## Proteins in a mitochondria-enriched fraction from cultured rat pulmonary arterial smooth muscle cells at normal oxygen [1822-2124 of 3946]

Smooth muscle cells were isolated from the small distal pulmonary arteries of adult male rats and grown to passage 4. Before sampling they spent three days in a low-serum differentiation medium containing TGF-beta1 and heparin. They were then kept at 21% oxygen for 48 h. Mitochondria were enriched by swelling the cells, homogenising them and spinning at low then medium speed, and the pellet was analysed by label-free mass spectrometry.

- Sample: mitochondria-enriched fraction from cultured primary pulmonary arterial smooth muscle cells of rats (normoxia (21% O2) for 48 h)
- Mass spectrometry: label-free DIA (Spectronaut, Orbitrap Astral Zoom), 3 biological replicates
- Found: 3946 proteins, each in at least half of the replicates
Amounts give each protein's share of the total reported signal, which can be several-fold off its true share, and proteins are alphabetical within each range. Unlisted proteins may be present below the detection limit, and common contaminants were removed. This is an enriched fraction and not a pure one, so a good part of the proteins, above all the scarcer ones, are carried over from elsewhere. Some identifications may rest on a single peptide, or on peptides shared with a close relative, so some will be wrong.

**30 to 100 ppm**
- Abcb8, Mitochondrial potassium channel ATP-binding subunit [Q5RKI8]
- Abcc4, ATP-binding cassette subfamily C member 4 [F1M3J4]
- Abcd1, ATP-binding cassette sub-family D member 1 [D3ZHR2]
- Abhd10, Palmitoyl-protein thioesterase ABHD10, mitochondrial [Q5I0K5]
- Abhd14b, Putative protein-lysine deacylase ABHD14B [Q6DGG1]
- Abhd17a, Alpha/beta hydrolase domain-containing protein 17A [Q5XIJ5]
- Acbd5, Acyl-CoA-binding domain-containing protein 5 [A0FKI7]
- Acsm2, Acyl-coenzyme A synthetase ACSM2, mitochondrial [O70490]
- Adarb1, Double-stranded RNA-specific editase 1 [P51400]
- Aebp1, Adipocyte enhancer-binding protein 1 [A2RUV9]
- Aldh1a1, Aldehyde dehydrogenase 1A1 [P51647]
- Anp32a, Acidic leucine-rich nuclear phosphoprotein 32 family member A [P49911]
- Aplp2, Amyloid beta precursor like protein 2 [P15943]
- Arfgap1, ADP-ribosylation factor GTPase-activating protein 1 [Q62848]
- Arfgef2, Brefeldin A-inhibited guanine nucleotide-exchange protein 2 [Q7TSU1]
- Arfrp1, ADP-ribosylation factor-related protein 1 [Q63055]
- Arhgef25, Rho guanine nucleotide exchange factor 25 [Q6P720]
- Arhgef6, Rho guanine nucleotide exchange factor 6 [Q5XXR3]
- Arvcf, Splicing regulator ARVCF [B4F7F3]
- Asap1, Arf-GAP with SH3 domain, ANK repeat and PH domain-containing protein 1 [Q1AAU6]
- Ascc3, Activating signal cointegrator 1 complex subunit 3 [F1LPQ2]
- Atg3, Ubiquitin-like-conjugating enzyme ATG3 [Q6AZ50]
- Atp9b, Probable phospholipid-transporting ATPase IIB [D4ABB8]
- B1WC88, UPF0729 protein C18orf32 homolog
- Bet1l, BET1-like protein [O35152]
- Blmh, Bleomycin hydrolase [P70645]
- Bop1, Ribosome biogenesis protein BOP1 [Q562C2]
- Ca2, Carbonic anhydrase 2 [P27139]
- Calcoco1, Calcium-binding and coiled-coil domain-containing protein 1 [Q66HR5]
- Carm1, Histone-arginine methyltransferase CARM1 [Q4AE70]
- Casp6, Caspase-6 [O35397]
- Cbr3, Carbonyl reductase [NADPH] 3 [B2GV72]
- Cc2d1a, Coiled-coil and C2 domain-containing protein 1A [Q66HA5]
- Cc2d1b, Coiled-coil and C2 domain-containing protein 1B [Q5FVK6]
- Ccdc93, Coiled-coil domain-containing protein 93 [Q5BJT7]
- Cdh2, Cadherin-2 [Q9Z1Y3]
- Clec2d11, C-type lectin domain family 2 member D11 [Q0H8B9]
- Clip2, CAP-Gly domain-containing linker protein 2 [O55156]
- Copg2, Coatomer subunit gamma-2 [D4ABY2]
- Coq8b, Atypical kinase COQ8B, mitochondrial [Q6AY19]
- Cox6a1, Cytochrome c oxidase subunit 6A1, mitochondrial [P10818]
- Cpsf7, Cleavage and polyadenylation specificity factor subunit 7 [Q5XI29]
- Cryl1, Lambda-crystallin homolog [Q811X6]
- Csk, Tyrosine-protein kinase CSK [P32577]
- Csnk1g3, Casein kinase I isoform gamma-3 [Q62763]
- Cst3, Cystatin-C [P14841]
- Ctbs, Di-N-acetylchitobiase [Q01460]
- Ctsk, Cathepsin K [O35186]
- Cyp27a1, Sterol 26-hydroxylase, mitochondrial [P17178]
- Cyp2u1, Cytochrome P450 2U1 [Q4V8D1]
- Dao, D-amino-acid oxidase [O35078]
- Dap, Death-associated protein 1 [Q9QX67]
- Dars2, Aspartate--tRNA ligase, mitochondrial [Q3KRD0]
- Dcx, Neuronal migration protein doublecortin [Q9ESI7]
- Ddr1, Epithelial discoidin domain-containing receptor 1 [Q63474]
- Decr2, Peroxisomal 2,4-dienoyl-CoA reductase [(3E)-enoyl-CoA-producing] [Q9Z2M4]
- Dhcr24, Delta(24)-sterol reductase [Q5BQE6]
- Dhrs7b, Dehydrogenase/reductase SDR family member 7B [Q5RJY4]
- Dhx30, ATP-dependent RNA helicase DHX30 [Q5BJS0]
- Diaph1, Protein diaphanous homolog 1 [F1M775]
- Dmac2l, ATP synthase subunit s, mitochondrial [Q5XIM4]
- Dnajb6, DnaJ homolog subfamily B member 6 [Q6AYU3]
- Dnajc8, DnaJ homolog subfamily C member 8 [Q642C0]
- Dnase2, Deoxyribonuclease-2-alpha [Q9QZK8]
- Dph6, Diphthine--ammonia ligase [Q5M9F5]
- Ebag9, Receptor-binding cancer antigen expressed on SiSo cells [Q5PQP2]
- Ehhadh, Peroxisomal bifunctional enzyme [P07896]
- Ei24, Etoposide-induced protein 2.4 homolog [Q4KM77]
- Eif2b3, Translation initiation factor eIF2B subunit gamma [P70541]
- Eno2, Gamma-enolase [P07323]
- Entpd1, Ectonucleoside triphosphate diphosphohydrolase 1 [P97687]
- Epb41l1, Band 4.1-like protein 1 [Q9WTP0]
- Epn2, Epsin-2 [Q9Z1Z3]
- Erc1, ELKS/Rab6-interacting/CAST family member 1 [Q811U3]
- Exosc10, Exosome complex component 10 [D4A1X2]
- Fads1, Acyl-CoA (8-3)-desaturase [Q920R3]
- Fam133b, Protein FAM133B [Q505I5]
- Fat3, Protocadherin Fat 3 [Q8R508]
- Fbxo6, F-box only protein 6 [Q923V4]
- Fen1, Flap endonuclease 1 [Q5XIP6]
- Fkbp4, Peptidyl-prolyl cis-trans isomerase FKBP4 [Q9QVC8]
- Fmr1, Fragile X messenger ribonucleoprotein 1 [Q80WE1]
- Fnbp1, Formin-binding protein 1 [Q8R511]
- Fundc1, FUN14 domain-containing protein 1 [Q5BJS4]
- Galnt10, Polypeptide N-acetylgalactosaminyltransferase 10 [Q925R7]
- Gde1, Glycerophosphodiester phosphodiesterase 1 [Q9JL55]
- Gfer, FAD-linked sulfhydryl oxidase ALR [Q63042]
- Glyr1, Cytokine-like nuclear factor N-PAC [Q5RKH0]
- Gmppa, Mannose-1-phosphate guanylyltransferase regulatory subunit alpha [Q5XIC1]
- Gmps, GMP synthase [glutamine-hydrolyzing] [Q4V7C6]
- Gnai1, Guanine nucleotide-binding protein G(i) subunit alpha-1 [P10824]
- Gnl3, Guanine nucleotide-binding protein-like 3 [Q811S9]
- Golph3, Golgi phosphoprotein 3 [Q9ERE4]
- Gpr107, Protein GPR107 [D3ZWZ9]
- Grb2, Growth factor receptor-bound protein 2 [P62994]
- Gtf2i, General transcription factor II-I [Q5U2Y1]
- Gtpbp4, GTP-binding protein 4 [Q99P77]
- Hbs1l, HBS1-like protein [Q6AXM7]
- Hcfc1, Host cell factor 1 [D3ZN95]
- Hdac1, Histone deacetylase 1 [Q4QQW4]
- Hmgn2, Non-histone chromosomal protein HMG-17 [P18437]
- Hsd3b, 3 beta-hydroxysteroid dehydrogenase/Delta 5-->4-isomerase type 2 [P22072]
- Hsd3b1, 3 beta-hydroxysteroid dehydrogenase/Delta 5-->4-isomerase type 1 [P22071]
- Iah1, Isoamyl acetate-hydrolyzing esterase 1 homolog [Q711G3]
- Icmt, Protein-S-isoprenylcysteine O-methyltransferase [Q9WVM4]
- Igf1r, Insulin-like growth factor 1 receptor [P24062]
- Iqsec1, IQ motif and SEC7 domain-containing protein 1 [A0A0G2JUG7]
- Isca1, Iron-sulfur cluster assembly 1 homolog, mitochondrial [Q80W96]
- Itfg1, T-cell immunomodulatory protein [Q8R4E1]
- Katna1, Katanin p60 ATPase-containing subunit A1 [Q6E0V2]
- Kctd10, BTB/POZ domain-containing adapter for CUL3-mediated RhoA degradation protein 3 [Q7TPL3]
- Kif1c, Kinesin-like protein KIF1C [O35787]
- Kpna1, Importin subunit alpha-5 [P83953]
- Kyat3, Kynurenine--oxoglutarate transaminase 3 [Q58FK9]
- Lamtor3, Ragulator complex protein LAMTOR3 [Q5U204]
- Ldlrap1, Low density lipoprotein receptor adapter protein 1 [D3ZAR1]
- Lix1l, LIX1-like protein [Q5PQQ7]
- Lrp2, Low-density lipoprotein receptor-related protein 2 [P98158]
- Mapk14, Mitogen-activated protein kinase 14 [P70618]
- Mat1a, S-adenosylmethionine synthase isoform type-1 [P13444]
- Mfap3, Microfibril-associated glycoprotein 3 [Q6AYF7]
- Mgll, Monoglyceride lipase [Q8R431]
- Mgmt, Methylated-DNA--protein-cysteine methyltransferase [P24528]
- Micos10, MICOS complex subunit Mic10 [B2RYW8]
- Mipep, Mitochondrial intermediate peptidase [Q01992]
- Mmp23, Matrix metalloproteinase-23 [O88272]
- Mob4, MOB-like protein phocein [Q9QYW3]
- Mospd1, Motile sperm domain-containing protein 1 [Q5RJS6]
- Mrpl10, Large ribosomal subunit protein uL10m [P0C2C4]
- Mrpl23, Large ribosomal subunit protein uL23m [Q63750]
- Msrb2, Methionine-R-sulfoxide reductase B2, mitochondrial [Q4FZX5]
- Mt-atp6, ATP synthase F(0) complex subunit a [P05504]
- Mtor, Serine/threonine-protein kinase mTOR [P42346]
- Mtr, Methionine synthase [Q9Z2Q4]
- Mybpc1, Myosin-binding protein C, slow-type [Q63518]
- Myl1, Myosin light chain 1/3, skeletal muscle isoform [P02600]
- Myo1b, Unconventional myosin-Ib [Q05096]
- Naa11, N-alpha-acetyltransferase 11 [Q4V8K3]
- Nap1l1, Nucleosome assembly protein 1-like 1 [Q9Z2G8]
- Ndrg2, Protein NDRG2 [Q8VBU2]
- Ndst1, Bifunctional heparan sulfate N-deacetylase/N-sulfotransferase 1 [Q02353]
- Ndufaf7, Protein arginine methyltransferase NDUFAF7, mitochondrial [Q5XI79]
- Ndufb1, NADH dehydrogenase [ubiquinone] 1 beta subcomplex subunit 1 [P0DN35]
- Nherf2, Na(+)/H(+) exchange regulatory cofactor NHE-RF2 [Q920G2]
- Nit1, Deaminated glutathione amidase [Q7TQ94]
- Notch2, Neurogenic locus notch homolog protein 2 [Q9QW30]
- Nox4, NADPH oxidase 4 [Q924V1]
- Nppa, Natriuretic peptides A [P01161]
- Nrg1, Pro-neuregulin-1, membrane-bound isoform [P43322]
- Nt5c2, Cytosolic purine 5'-nucleotidase [D3ZMY7]
- Nudt21, Cleavage and polyadenylation specificity factor subunit 5 [Q4KM65]
- Nudt9, ADP-ribose pyrophosphatase, mitochondrial [Q5XIG0]
- Numb, Protein numb homolog [Q2LC84]
- Numbl, Numb-like protein [A1L1I3]
- Nup153, Nuclear pore complex protein Nup153 [P49791]
- Nup50, Nuclear pore complex protein Nup50 [O08587]
- Nup54, Nuclear pore complex protein Nup54 [P70582]
- Ogfod3, 2-oxoglutarate and iron-dependent oxygenase domain-containing protein 3 [Q5M843]
- Ogt, UDP-N-acetylglucosamine--peptide N-acetylglucosaminyltransferase 110 kDa subunit [P56558]
- Osbpl1a, Oxysterol-binding protein-related protein 1 [Q8K4M9]
- Pah, Phenylalanine-4-hydroxylase [P04176]
- Parl, Presenilin-associated rhomboid-like protein, mitochondrial [Q3B8P0]
- Pcsk6, Proprotein convertase subtilisin/kexin type 6 [Q63415]
- Pcyt2, Ethanolamine-phosphate cytidylyltransferase [O88637]
- Pdgfa, Platelet-derived growth factor subunit A [P28576]
- Pdgfra, Platelet-derived growth factor receptor alpha [P20786]
- Pea15, Astrocytic phosphoprotein PEA-15 [Q5U318]
- Pelo, Protein pelota homolog [Q5XIP1]
- Pfn3, Profilin-3 [M0RCP6]
- Pigw, Glucosaminyl-phosphatidylinositol-acyltransferase PIGW [Q7TSN4]
- Pip4p1, Type 1 phosphatidylinositol 4,5-bisphosphate 4-phosphatase [Q5PPM8]
- Pisd, Phosphatidylserine decarboxylase proenzyme, mitochondrial [D3ZAW2]
- Pkn2, Serine/threonine-protein kinase N2 [O08874]
- Plat, Tissue-type plasminogen activator [P19637]
- Plcg1, 1-phosphatidylinositol 4,5-bisphosphate phosphodiesterase gamma-1 [P10686]
- Pomgnt1, Protein O-linked-mannose beta-1,2-N-acetylglucosaminyltransferase 1 [Q5XIN7]
- Ppp1r14a, Protein phosphatase 1 regulatory subunit 14A [Q99MC0]
- Ppp1r7, Protein phosphatase 1 regulatory subunit 7 [Q5HZV9]
- Ppp1r9b, Neurabin-2 [O35274]
- Ppp2r1b, Serine/threonine-protein phosphatase 2A 65 kDa regulatory subunit A beta isoform [Q4QQT4]
- Pros1, Vitamin K-dependent protein S [P53813]
- Psip1, PC4 and SFRS1-interacting protein [Q812D1]
- Psmd9, 26S proteasome non-ATPase regulatory subunit 9 [Q9WTV5]
- Ptbp3, Polypyrimidine tract-binding protein 3 [Q9Z118]
- Pter, N-acetyltaurine hydrolase [Q63530]
- Ptgr1, Prostaglandin reductase 1 [P97584]
- Ptk2, Focal adhesion kinase 1 [O35346]
- Pttg1ip, Pituitary tumor-transforming gene 1 protein-interacting protein [Q6P767]
- Rab4a, Ras-related protein Rab-4A [P05714]
- Renbp, N-acylglucosamine 2-epimerase [P51607]
- Retsat, All-trans-retinol 13,14-reductase [Q8VHE9]
- Rgs19, Regulator of G-protein signaling 19 [O70521]
- Rhbdd1, Rhomboid-related protein 4 [Q4V8F3]
- Ripor1, Rho family-interacting cell polarization regulator 1 [Q4FZU8]
- Rmdn1, Regulator of microtubule dynamics protein 1 [Q4G069]
- Rnf123, E3 ubiquitin-protein ligase RNF123 [D3ZXK7]
- Rufy3, Protein RUFY3 [Q5FVJ0]
- Ryr1, Ryanodine receptor 1 [F1LMY4]
- Safb, Scaffold attachment factor B1 [O88453]
- Saraf, Store-operated calcium entry-associated regulatory factor [Q6AYN2]
- Sec13, Protein SEC13 homolog [Q5XFW8]
- Selenbp1, Methanethiol oxidase [Q8VIF7]
- Selenok, Selenoprotein K [P59798]
- Selenot, Thioredoxin reductase-like selenoprotein T [Q1H5H1]
- Serpine2, Glia-derived nexin [P07092]
- Sh2d4a, SH2 domain-containing protein 4A [Q6AYC8]
- Sirt2, NAD-dependent protein deacetylase sirtuin-2 [Q5RJQ4]
- Slc12a7, Solute carrier family 12 member 7 [Q5RK27]
- Slc25a19, Mitochondrial thiamine pyrophosphate carrier [Q6AYL0]
- Slc2a1, Solute carrier family 2, facilitated glucose transporter member 1 [P11167]
- Slc35b1, Solute carrier family 35 member B1 [Q6V7K3]
- Slc35e1, Solute carrier family 35 member E1 [P0C6B1]
- Slc41a3, Solute carrier family 41 member 3 [Q3SWT5]
- Slc49a4, Solute carrier family 49 member 4 [Q66H95]
- Slc4a4, Electrogenic sodium bicarbonate cotransporter 1 [Q9JI66]
- Slc5a2, Sodium/glucose cotransporter 2 [P53792]
- Slc7a6, Y+L amino acid transporter 2 [D3ZMM8]
- Smarcal1, SWI/SNF-related matrix-associated actin-dependent regulator of chromatin subfamily A-like protein 1 [B4F769]
- Smc1a, Structural maintenance of chromosomes protein 1A [Q9Z1M9]
- Smc3, Structural maintenance of chromosomes protein 3 [P97690]
- Snx27, Sorting nexin-27 [Q8K4V4]
- Spg21, Maspardin [Q5XIC4]
- Spryd7, SPRY domain-containing protein 7 [Q5M7T2]
- Srpx, Sushi repeat-containing protein SRPX [Q63769]
- Stat5b, Signal transducer and activator of transcription 5B [P52632]
- Steap3, Metalloreductase STEAP3 [Q5RKL5]
- Stk10, Serine/threonine-protein kinase 10 [E9PTG8]
- Strn, Striatin [P70483]
- Stub1, E3 ubiquitin-protein ligase CHIP [A6HD62]
- Stx2, Syntaxin-2 [P50279]
- Suox, Sulfite oxidase, mitochondrial [Q07116]
- Syn2, Synapsin-2 [Q63537]
- Synpo2, Synaptopodin-2 [D4A702]
- Tanc1, Protein TANC1 [Q6F6B3]
- Tcea1, Transcription elongation factor A protein 1 [Q4KLL0]
- Tgfbr2, TGF-beta receptor type-2 [P38438]
- Thg1l, Probable tRNA(His) guanylyltransferase [Q5M965]
- Thoc6, THO complex subunit 6 homolog [Q6AY87]
- Timm23, Mitochondrial import inner membrane translocase subunit Tim23 [O35093]
- Timm9, Mitochondrial import inner membrane translocase subunit Tim9 [Q9WV97]
- Tmem18, Transmembrane protein 18 [Q6DGF8]
- Tmem230, Transmembrane protein 230 [Q5BJP5]
- Tmem41b, Transmembrane protein 41B [Q5FVN2]
- Tmod2, Tropomodulin-2 [P70566]
- Tpcn1, Two pore calcium channel protein 1 [Q9WTN5]
- Tprg1l, Tumor protein p63-regulated gene 1-like protein [A8WCF8]
- Trappc3, Trafficking protein particle complex subunit 3 [Q5U1Z2]
- Trip10, Cdc42-interacting protein 4 [P97531]
- Trip12, E3 ubiquitin-protein ligase TRIP12 [F1LP64]
- Trmt10c, tRNA methyltransferase 10 homolog C [Q5U2R4]
- Tubg1, Tubulin gamma-1 chain [P83888]
- Txn2, Thioredoxin, mitochondrial [P97615]
- Ube2d2, Ubiquitin-conjugating enzyme E2 D2 [P62839]
- Unc5b, Netrin receptor UNC5B [O08722]
- Vps33a, Vacuolar protein sorting-associated protein 33A [Q63615]
- Vps35l, VPS35 endosomal protein-sorting factor-like [Q5XI83]
- Vti1a, Vesicle transport through interaction with t-SNAREs homolog 1A [Q9JI51]
- Vwa5a, von Willebrand factor A domain-containing protein 5A [Q75WE7]
- Washc1, WASH complex subunit 1 [B2RYF7]
- Wasl, Actin nucleation-promoting factor WASL [O08816]
- Wdr12, Ribosome biogenesis protein WDR12 [P61480]
- Xpnpep3, Xaa-Pro aminopeptidase 3 [B5DEQ3]
- Yars2, Tyrosine--tRNA ligase, mitochondrial [Q5I0L3]
- Yipf1, Protein YIPF1 [Q6P6G5]
- Zc3h14, Zinc finger CCCH domain-containing protein 14 [Q7TMD5]
- Zc3hav1, Zinc finger CCCH-type antiviral protein 1 [Q8K3Y6]
- Zdhhc17, Palmitoyltransferase ZDHHC17 [E9PTT0]
- Zfr, Zinc finger RNA-binding protein [Q562A2]

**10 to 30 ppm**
- Akt1, RAC-alpha serine/threonine-protein kinase [P47196]
- Bhmt, Betaine--homocysteine S-methyltransferase 1 [O09171]
- Bkgd, Ester hydrolase C11orf54 homolog [Q5U2Q3]
- Cdc42bpa, Serine/threonine-protein kinase MRCK alpha [O54874]
- Chmp3, Charged multivesicular body protein 3 [Q8CGS4]
- Cpne1, Copine-1 [D4A1R8]
- Ctbp2, C-terminal-binding protein 2 [Q9EQH5]
- Cyp4f5, Cytochrome P450 4F5 [P51870]
- Enpp3, Ectonucleotide pyrophosphatase/phosphodiesterase family member 3 [P97675]
- Fmod, Fibromodulin [P50609]
- Higd1a, HIG1 domain family member 1A, mitochondrial [Q8VH49]
- Ik, Protein Red [Q66HG8]
- Jak2, Tyrosine-protein kinase JAK2 [Q62689]
- Jph2, Junctophilin-2 [Q2PS20]
- Kif1b, Kinesin-like protein KIF1B [O88658]
- Kyat1, Kynurenine--oxoglutarate transaminase 1 [Q08415]
- Mpz, Myelin protein P0 [P06907]
- Myo9a, Unconventional myosin-IXa [Q9Z1N3]
- Nop16, Nucleolar protein 16 [Q1RP77]
- Npr2, Atrial natriuretic peptide receptor 2 [P16067]
- Nup107, Nuclear pore complex protein Nup107 [P52590]
- Pafah1b2, Platelet-activating factor acetylhydrolase IB subunit alpha2 [O35264]
- Pgpep1, Pyroglutamyl-peptidase 1 [Q76IC5]
- Prkaa1, 5'-AMP-activated protein kinase catalytic subunit alpha-1 [P54645]
- Rad50, DNA repair protein RAD50 [Q9JIL8]
- Rasa1, Ras GTPase-activating protein 1 [P50904]
- Rela, Transcription factor p65 [Q7TQN4]
- Rnd3, Rho-related GTP-binding protein RhoE [Q6SA80]
- Sdhaf3, Succinate dehydrogenase assembly factor 3, mitochondrial [Q6TUF2]
- Sh3bp1, SH3 domain-binding protein 1 [D3ZFJ3]
- Slc25a15, Mitochondrial ornithine transporter 1 [A0A0G2K309]
- Slc38a7, Sodium-coupled neutral amino acid transporter 7 [Q6JWR2]
- Taok1, Serine/threonine-protein kinase TAO1 [O88664]
- Wfdc1, WAP four-disulfide core domain protein 1 [O70280]
- Zc3h15, Zinc finger CCCH domain-containing protein 15 [Q6U6G5]